**CSU1, E3 ubiquitin-protein ligase CSU1, Arabidopsis thaliana**

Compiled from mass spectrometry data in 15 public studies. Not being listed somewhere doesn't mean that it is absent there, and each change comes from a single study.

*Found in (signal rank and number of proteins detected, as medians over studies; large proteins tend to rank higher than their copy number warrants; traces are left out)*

  seedling; rank 2400 of 5400 (4 studies, 2100 to 4700)
  cell suspension culture; rank 2400 of 4800 (1 study)
  root; rank 3200 of 7800 (2 studies, 2300 to 4100)
  seed; rank 4000 of 7800 (1 study)
  whole plant; rank 6000 of 10000 (1 study)

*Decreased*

  light-grown vs dark-grown — Arabidopsis thaliana cell suspension cultures — 1.8x (n=4)
  nitrogen starvation vs control with nitrogen, in atg7 knockout — Arabidopsis thaliana plants — 1.9x (n=4)
  nitrogen starvation vs control with nitrogen, in atg8 nine-gene mutant — Arabidopsis thaliana plants — 2.1x (n=4)

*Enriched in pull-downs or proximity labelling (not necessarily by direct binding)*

  nuclear TurboID-YFP-NLS vs wild type, both with 50 µM biotin for 3 h — streptavidin pull-downs from 5-day-old Arabidopsis thaliana seedlings — quantified only in nuclear TbID 3 h (n=3)
  GBPL3-TurboID-3HA pull-down vs wild-type control pull-down — streptavidin pull-downs from biotin-treated 7-day-old Arabidopsis thaliana seedlings — quantified only in GBPL3 bait (n=2)
  ACINUS-TurboID vs TurboID-YFP control — streptavidin pull-downs from 10-day-old Arabidopsis thaliana seedlings — 12x (n=3)
  ACINUSΔRSB-TurboID vs TurboID-YFP control — streptavidin pull-downs from 10-day-old Arabidopsis thaliana seedlings — 6.8x (n=3)
  PININ-TurboID vs TurboID-YFP control — streptavidin pull-downs from 10-day-old Arabidopsis thaliana seedlings — quantified only in PININ-TurboID (n=3)
  SR45-TurboID vs TurboID-YFP control — streptavidin pull-downs from 10-day-old Arabidopsis thaliana seedlings — quantified only in SR45-TurboID (n=3)
  histone H2B-TurboID pull-down vs nuclear TurboID-YFP control — biotin-labelled streptavidin pull-downs from transgenic Arabidopsis thaliana seedlings expressing nuclear TurboID-YFP — 3.7x (n=3)
  ACINUS ΔRSB-TurboID pull-down vs YFP-TurboID control — streptavidin pull-downs from biotin-treated Arabidopsis thaliana seedlings expressing TurboID fusions — 2.9x (n=3)
  RSB-TurboID pull-down vs YFP-TurboID control — streptavidin pull-downs from biotin-treated Arabidopsis thaliana seedlings expressing TurboID fusions — 4.9x (n=3)